lys1 – L-2-aminoadipate reductase, Schizosaccharomyces pombe

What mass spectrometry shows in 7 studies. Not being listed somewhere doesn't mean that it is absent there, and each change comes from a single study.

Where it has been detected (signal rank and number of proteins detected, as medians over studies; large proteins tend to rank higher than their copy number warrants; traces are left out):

• cultured cells: #130 of 1800 (4 studies, 42 to 240)

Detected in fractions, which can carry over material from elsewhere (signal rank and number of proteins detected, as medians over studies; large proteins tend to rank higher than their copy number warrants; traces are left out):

• cultured cells, culture medium: #640 of 2800 (1 study)

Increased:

• culture medium of Schizosaccharomyces pombe cells grown in defined synthetic medium for 12 h; phosphate starvation for 12 h vs phosphate-replete medium: 4.8x (n=3)

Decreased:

• Schizosaccharomyces pombe whole-cell lysates; phosphate-free medium for 8 h vs before starvation: 1.3x
• Schizosaccharomyces pombe whole-cell lysates; phosphate-free medium for 12 h vs before starvation: 1.4x
• Schizosaccharomyces pombe whole-cell lysates; phosphate-free medium for 24 h vs before starvation: 1.7x

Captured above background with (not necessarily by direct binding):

• anti-GFP pull-downs from Schizosaccharomyces pombe cells; Epe1-GFP pull-down vs untagged control: 2.1x (n=3)